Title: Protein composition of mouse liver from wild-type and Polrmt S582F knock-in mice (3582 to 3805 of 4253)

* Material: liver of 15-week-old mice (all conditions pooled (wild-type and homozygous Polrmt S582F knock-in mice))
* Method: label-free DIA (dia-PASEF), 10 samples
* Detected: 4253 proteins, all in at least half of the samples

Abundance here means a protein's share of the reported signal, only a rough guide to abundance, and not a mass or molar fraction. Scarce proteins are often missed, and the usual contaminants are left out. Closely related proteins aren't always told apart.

gene,accession,protein name,abundance (ppm),detected in
Ilkap,Q8R0F6,Integrin-linked kinase-associated serine/threonine phosphatase 2C,13,9/10
Zng1,Q8VEH6,Zinc-regulated GTPase metalloprotein activator 1,13,8/10
Nub1,P54729,NEDD8 ultimate buster 1,13,10/10
Gdap2,Q9DBL2,Ganglioside-induced differentiation-associated protein 2,13,9/10
Wdr82,Q8BFQ4,WD repeat-containing protein 82,13,9/10
Rab4b,Q91ZR1,Ras-related protein Rab-4B,13,7/10
Nup54,Q8BTS4,Nuclear pore complex protein Nup54,13,10/10
Marcksl1,P28667,MARCKS-related protein,13,10/10
Cyp4b1,Q64462,Cytochrome P450 4B1,13,8/10
Hars2,Q99KK9,"Histidine--tRNA ligase, mitochondrial",13,9/10
Cnot3,Q8K0V4,CCR4-NOT transcription complex subunit 3,13,8/10
Isca1,Q9D924,"Iron-sulfur cluster assembly 1 homolog, mitochondrial",13,10/10
Smarca2,Q6DIC0,SWI/SNF-related matrix-associated actin-dependent regulator of chromatin subfamily A member 2,13,10/10
Bst2,Q8R2Q8,Bone marrow stromal antigen 2,13,10/10
Col4a2,P08122,Collagen alpha-2(IV) chain,13,10/10
Mrps16,Q9CPX7,Small ribosomal subunit protein bS16m,13,9/10
Plcg1,Q62077,"1-phosphatidylinositol 4,5-bisphosphate phosphodiesterase gamma-1",13,9/10
Plin5,Q8BVZ1,Perilipin-5,13,10/10
Ipo9,Q91YE6,Importin-9,13,10/10
Rpusd3,Q14AI6,Mitochondrial mRNA pseudouridine synthase Rpusd3,13,10/10
Commd10,Q8JZY2,COMM domain-containing protein 10,13,9/10
Phka2,Q8BWJ3,"Phosphorylase b kinase regulatory subunit alpha, liver isoform",13,10/10
Luzp1,Q8R4U7,Leucine zipper protein 1,13,10/10
Sik3,Q6P4S6,Serine/threonine-protein kinase SIK3,13,8/10
Smim20,D3Z7Q2,Small integral membrane protein 20,13,9/10
Cmc1,Q9CPZ8,COX assembly mitochondrial protein homolog,13,10/10
Trip12,G5E870,E3 ubiquitin-protein ligase TRIP12,13,10/10
Nup50,Q9JIH2,Nuclear pore complex protein Nup50,13,9/10
Rimoc1,Q8BR90,RAB7A-interacting MON1-CCZ1 complex subunit 1,13,7/10
Tdrd3,Q91W18,Tudor domain-containing protein 3,13,10/10
Epm2a,Q9WUA5,Laforin,13,9/10
Pfn2,Q9JJV2,Profilin-2,13,10/10
Ilvbl,Q8BU33,2-hydroxyacyl-CoA lyase 2,13,9/10
Stxbp1,O08599,Syntaxin-binding protein 1,13,10/10
Asb6,Q91ZU1,Ankyrin repeat and SOCS box protein 6,13,5/10
Hip1r,Q9JKY5,Huntingtin-interacting protein 1-related protein,13,10/10
P4ha1,Q60715,Prolyl 4-hydroxylase subunit alpha-1,13,8/10
Zfr,O88532,Zinc finger RNA-binding protein,13,10/10
Sidt2,Q8CIF6,SID1 transmembrane family member 2,13,10/10
F5,O88783,Coagulation factor V,12,10/10
Ascc2,Q91WR3,Activating signal cointegrator 1 complex subunit 2,12,8/10
Mtrex,Q9CZU3,Exosome RNA helicase MTR4,12,8/10
Paf1,Q8K2T8,RNA polymerase II-associated factor 1 homolog,12,10/10
Tbc1d5,Q80XQ2,TBC1 domain family member 5,12,10/10
Asap1,Q9QWY8,"Arf-GAP with SH3 domain, ANK repeat and PH domain-containing protein 1",12,9/10
Tap2,P36371,Antigen peptide transporter 2,12,9/10
Dab2,P98078,Disabled homolog 2,12,10/10
Mrps17,Q9CQE3,Small ribosomal subunit protein uS17m,12,10/10
Kank3,Q9Z1P7,KN motif and ankyrin repeat domain-containing protein 3,12,10/10
Commd8,Q9CZG3,COMM domain-containing protein 8,12,10/10
Ndel1/Nde1,Q9ERR1,Nuclear distribution protein nudE-like 1,12,9/10
Vps37a,Q8CHS8,Vacuolar protein sorting-associated protein 37A,12,9/10
Rcor1,Q8CFE3,REST corepressor 1,12,9/10
Slc12a7,Q9WVL3,Solute carrier family 12 member 7,12,9/10
Eif2ak2,Q03963,"Interferon-induced, double-stranded RNA-activated protein kinase",12,10/10
Tmod1,P49813,Tropomodulin-1,12,7/10
Rcn2,Q8BP92,Reticulocalbin-2,12,10/10
Adipoq,Q60994,Adiponectin,12,9/10
Map2k3,O09110,Dual specificity mitogen-activated protein kinase kinase 3,12,9/10
Hdac10,Q6P3E7,Polyamine deacetylase HDAC10,12,6/10
Znrf2,Q71FD5,E3 ubiquitin-protein ligase ZNRF2,12,10/10
Synrg,Q5SV85,Synergin gamma,12,9/10
Limd1,Q9QXD8,LIM domain-containing protein 1,12,10/10
Scyl1,Q9EQC5,N-terminal kinase-like protein,12,9/10
Serpina3m,Q03734,Serine protease inhibitor A3M,12,9/10
Mapre2,Q8R001,Microtubule-associated protein RP/EB family member 2,12,10/10
Aifm2,Q8BUE4,Ferroptosis suppressor protein 1,12,10/10
Rpf2,Q9JJ80,Ribosome production factor 2 homolog,12,9/10
Ppie,Q9QZH3,Peptidyl-prolyl cis-trans isomerase E,12,7/10
Ptgr1,Q91YR9,Prostaglandin reductase 1,12,8/10
Sipa1,P46062,Signal-induced proliferation-associated protein 1,12,8/10
Klhdc7a,A2APT9,Kelch domain-containing protein 7A,12,9/10
Ubqln4,Q99NB8,Ubiquilin-4,12,9/10
Lamtor3,O88653,Ragulator complex protein LAMTOR3,12,7/10
Fgf1,P61148,Fibroblast growth factor 1,12,7/10
Dsc2,P55292,Desmocollin-2,12,9/10
Erlin1,Q91X78,Erlin-1,12,9/10
Tmem135,Q9CYV5,Transmembrane protein 135,12,6/10
Pla2g6,P97819,85/88 kDa calcium-independent phospholipase A2,12,8/10
Myd88,P22366,Myeloid differentiation primary response protein MyD88,12,9/10
Rars2,Q3U186,"Probable arginine--tRNA ligase, mitochondrial",12,10/10
Eng,Q63961,Endoglin,12,9/10
Naalad2,Q9CZR2,N-acetylated-alpha-linked acidic dipeptidase 2,12,9/10
Cpne2,P59108,Copine-2,12,8/10
Raver1,Q9CW46,Ribonucleoprotein PTB-binding 1,12,10/10
Pik3r4,Q8VD65,Phosphoinositide 3-kinase regulatory subunit 4,12,9/10
Arrb2,Q91YI4,Beta-arrestin-2,12,8/10
Fdft1,P53798,Squalene synthase,12,8/10
Ndufaf6,A2AIL4,"NADH dehydrogenase (ubiquinone) complex I, assembly factor 6",12,7/10
Srgap2,Q91Z67,SLIT-ROBO Rho GTPase-activating protein 2,12,6/10
Tmed2,Q9R0Q3,Transmembrane emp24 domain-containing protein 2,12,6/10
Gtpbp8,Q9CY28,GTP-binding protein 8,12,8/10
Sin3a,Q60520,Paired amphipathic helix protein Sin3a,12,10/10
Rab3gap2,Q8BMG7,Rab3 GTPase-activating protein non-catalytic subunit,12,9/10
Exoc5,Q3TPX4,Exocyst complex component 5,12,10/10
Bdh2,Q8JZV9,Dehydrogenase/reductase SDR family member 6,12,10/10
Ang,P21570,Angiogenin,12,7/10
Trex1,Q91XB0,Three-prime repair exonuclease 1,12,7/10
Nhsl3,A2A7S8,NHS-like protein 3,12,9/10
Ahctf1,Q8CJF7,Protein ELYS,12,9/10
Pisd,Q8BSF4,"Phosphatidylserine decarboxylase proenzyme, mitochondrial",12,9/10
Ubap1,Q8BH48,Ubiquitin-associated protein 1,12,9/10
Strip1,Q8C079,Striatin-interacting protein 1,12,8/10
Wipf3,P0C7L0,WAS/WASL-interacting protein family member 3,12,10/10
Cggbp1,Q8BHG9,CGG triplet repeat-binding protein 1,12,9/10
Nenf,Q9CQ45,Neudesin,12,9/10
Smarcb1,Q9Z0H3,SWI/SNF-related matrix-associated actin-dependent regulator of chromatin subfamily B member 1,12,9/10
Tacc1,Q6Y685,Transforming acidic coiled-coil-containing protein 1,12,7/10
Top3b,Q9Z321,DNA topoisomerase 3-beta-1,12,9/10
Ube2l6,Q9QZU9,Ubiquitin/ISG15-conjugating enzyme E2 L6,12,6/10
Copz2,Q9JHH9,Coatomer subunit zeta-2,12,7/10
Nmrk1,Q91W63,Nicotinamide riboside kinase 1,11,9/10
Dph2,Q9CR25,2-(3-amino-3-carboxypropyl)histidine synthase subunit 2,11,10/10
Smarce1,O54941,SWI/SNF-related matrix-associated actin-dependent regulator of chromatin subfamily E member 1,11,10/10
Churc1,Q6DG52,Protein Churchill,11,9/10
Csf1r,P09581,Macrophage colony-stimulating factor 1 receptor,11,10/10
Gosr1,O88630,Golgi SNAP receptor complex member 1,11,10/10
Ctif,Q6PEE2,CBP80/20-dependent translation initiation factor,11,7/10
Fbln5,Q9WVH9,Fibulin-5,11,9/10
Rabgef1,Q9JM13,Rab5 GDP/GTP exchange factor,11,6/10
Ccdc127,Q3TC33,Coiled-coil domain-containing protein 127,11,7/10
Psph,Q99LS3,Phosphoserine phosphatase,11,8/10
Dis3,Q9CSH3,Exosome complex exonuclease RRP44,11,10/10
Abhd6,Q8R2Y0,Monoacylglycerol lipase ABHD6,11,9/10
Shoc2,O88520,Leucine-rich repeat protein SHOC-2,11,8/10
Atp6v1f,Q9D1K2,V-type proton ATPase subunit F,11,9/10
Myh11,O08638,Myosin-11,11,8/10
Parn,Q8VDG3,Poly(A)-specific ribonuclease PARN,11,5/10
Cdc123,Q8CII2,Translation initiation factor eIF2 assembly protein,11,10/10
Rab17,P35292,Ras-related protein Rab-17,11,9/10
Cops7b,Q8BV13,COP9 signalosome complex subunit 7b,11,9/10
Cmtr1,Q9DBC3,Cap-specific mRNA (nucleoside-2'-O-)-methyltransferase 1,11,10/10
Dhx58,Q99J87,ATP-dependent RNA helicase DHX58,11,10/10
Thoc7,Q7TMY4,THO complex subunit 7 homolog,11,10/10
Supt16h,Q920B9,FACT complex subunit SPT16,11,10/10
C1rl,Q3UZ09,Complement C1r subcomponent-like protein,11,9/10
Wdr18,Q4VBE8,WD repeat-containing protein 18,11,9/10
Zc3h4,Q6ZPZ3,Zinc finger CCCH domain-containing protein 4,11,10/10
Nup62,Q63850,Nuclear pore glycoprotein p62,11,10/10
Pds5a,Q6A026,Sister chromatid cohesion protein PDS5 homolog A,11,10/10
Nelfa,Q8BG30,Negative elongation factor A,11,9/10
Adck5,Q80V03,Uncharacterized aarF domain-containing protein kinase 5,11,9/10
Phactr4,Q501J7,Phosphatase and actin regulator 4,11,10/10
Itsn1,Q9Z0R4,Intersectin-1,11,10/10
Nadsyn1,Q711T7,Glutamine-dependent NAD(+) synthetase,11,9/10
Znf598,Q80YR4,E3 ubiquitin-protein ligase ZNF598,11,10/10
Elp3,Q9CZX0,Elongator complex protein 3,11,7/10
Stam2,O88811,Signal transducing adapter molecule 2,11,9/10
Ctdp1,Q7TSG2,RNA polymerase II subunit A C-terminal domain phosphatase,11,9/10
Fbxo4,Q8CHQ0,F-box only protein 4,11,8/10
Alg13,Q9D8C3,UDP-N-acetylglucosamine transferase subunit ALG13,11,10/10
Rtn4,Q99P72,Reticulon-4,11,9/10
Use1,Q9CQ56,Vesicle transport protein USE1,11,9/10
Nmnat1,Q9EPA7,Nicotinamide/nicotinic acid mononucleotide adenylyltransferase 1,11,6/10
Paxx,Q8K0Y7,Protein PAXX,11,9/10
Apbb1ip,Q8R5A3,Amyloid beta A4 precursor protein-binding family B member 1-interacting protein,11,10/10
Upp2,Q8CGR7,Uridine phosphorylase 2,11,10/10
Ifrd2,Q9D8U0,Interferon-related developmental regulator 2,11,10/10
Arvcf,P98203,Splicing regulator ARVCF,11,10/10
Vac14,Q80WQ2,Protein VAC14 homolog,11,9/10
Fgfr1op2,Q9CRA9,FGFR1 oncogene partner 2 homolog,11,7/10
Rab43,Q8CG50,Ras-related protein Rab-43,11,6/10
Frmd8,Q3UFK8,FERM domain-containing protein 8,11,10/10
Fscn1,Q61553,Fascin,11,10/10
Exoc4,O35382,Exocyst complex component 4,11,9/10
Itga3,Q62470,Integrin alpha-3,11,9/10
Mff,Q6PCP5,Mitochondrial fission factor,11,9/10
Ptprk,P35822,Receptor-type tyrosine-protein phosphatase kappa,11,10/10
Slc25a46,Q9CQS4,Mitochondrial outer membrane protein SLC25A46,11,10/10
Xaf1,Q5NBU8,XIAP-associated factor 1,11,10/10
Tex2,Q6ZPJ0,Testis-expressed protein 2,11,9/10
Abhd12,Q99LR1,Lysophosphatidylserine lipase ABHD12,11,9/10
Add3,Q9QYB5,Gamma-adducin,11,8/10
Mrps6,P58064,Small ribosomal subunit protein bS6m,11,10/10
Mcmbp,Q8R3C0,Mini-chromosome maintenance complex-binding protein,11,10/10
Phldb2,Q8K1N2,Pleckstrin homology-like domain family B member 2,11,10/10
Tma7,Q8K003,Translation machinery-associated protein 7,11,10/10
C2cd2l,Q80X80,Phospholipid transfer protein C2CD2L,11,10/10
Rap2c,Q8BU31,Ras-related protein Rap-2c,11,9/10
Rdh13,Q8CEE7,Retinol dehydrogenase 13,11,10/10
Rarres2,Q9DD06,Retinoic acid receptor responder protein 2,11,7/10
Tmx3,Q8BXZ1,Protein disulfide-isomerase TMX3,11,9/10
Engase,Q8BX80,Cytosolic endo-beta-N-acetylglucosaminidase,11,10/10
Trip6,Q9Z1Y4,Thyroid receptor-interacting protein 6,11,10/10
Borcs6,Q9D6W8,BLOC-1-related complex subunit 6,11,10/10
Col1a1,P11087,Collagen alpha-1(I) chain,11,9/10
Mepce,Q8K3A9,7SK snRNA methylphosphate capping enzyme,11,10/10
Acot11,Q8VHQ9,Acyl-coenzyme A thioesterase 11,11,8/10
Hip1,Q8VD75,Huntingtin-interacting protein 1,11,9/10
Plrg1,Q922V4,Pleiotropic regulator 1,11,10/10
Hdac6,Q9Z2V5,Protein deacetylase HDAC6,11,10/10
Thoc6,Q5U4D9,THO complex subunit 6 homolog,11,8/10
Amy1,P00687,Alpha-amylase 1,11,10/10
Meak7,Q8K0P3,MTOR-associated protein MEAK7,11,10/10
Mtrf1l,Q8BJU9,"Peptide chain release factor 1-like, mitochondrial",11,10/10
Phaf1,Q922R1,Phagosome assembly factor 1,11,7/10
Hspbp1,Q99P31,Hsp70-binding protein 1,11,10/10
Wdr48,Q8BH57,WD repeat-containing protein 48,11,10/10
Wtap,Q9ER69,Pre-mRNA-splicing regulator WTAP,11,9/10
Ntpcr,Q9CQA9,Cancer-related nucleoside-triphosphatase homolog,11,10/10
Map4k5,Q8BPM2,Mitogen-activated protein kinase kinase kinase kinase 5,11,9/10
Arl2,Q9D0J4,ADP-ribosylation factor-like protein 2,10,8/10
Dus3l,Q91XI1,tRNA-dihydrouridine(47) synthase [NAD(P)(+)]-like,10,9/10
Clp1,Q99LI9,Polyribonucleotide 5'-hydroxyl-kinase Clp1,10,8/10
Fam91a1,Q3UVG3,Protein FAM91A1,10,10/10
Clec4g,Q8BNX1,C-type lectin domain family 4 member G,10,9/10
Carm1,Q9WVG6,Histone-arginine methyltransferase CARM1,10,8/10
Itsn2,Q9Z0R6,Intersectin-2,10,10/10
Dtnbp1,Q91WZ8,Dysbindin,10,9/10
Ank3,G5E8K5,Ankyrin-3,10,10/10
Paip1,Q8VE62,Polyadenylate-binding protein-interacting protein 1,10,8/10
Surf1,P09925,Surfeit locus protein 1,10,9/10
Fbxo3,Q9DC63,F-box only protein 3,10,8/10
Pik3r1,P26450,Phosphatidylinositol 3-kinase regulatory subunit alpha,10,10/10
Dpy19l1,A6X919,Protein C-mannosyl-transferase DPY19L1,10,8/10
Tmf1,B9EKI3,TATA element modulatory factor,10,8/10
Pdlim7,Q3TJD7,PDZ and LIM domain protein 7,10,7/10
Dnaaf10,Q8BGF3,Dynein axonemal assembly factor 10,10,9/10
Ncbp2,Q9CQ49,Nuclear cap-binding protein subunit 2,10,9/10
Dnase2,P56542,Deoxyribonuclease-2-alpha,10,8/10
Tbl1xr1,Q8BHJ5,F-box-like/WD repeat-containing protein TBL1XR1,10,9/10
Ldb3,Q9JKS4,LIM domain-binding protein 3,10,7/10
Sec11a,Q9R0P6,Signal peptidase complex catalytic subunit SEC11A,10,8/10
Cdc34,Q8CFI2,Ubiquitin-conjugating enzyme E2 R1,10,8/10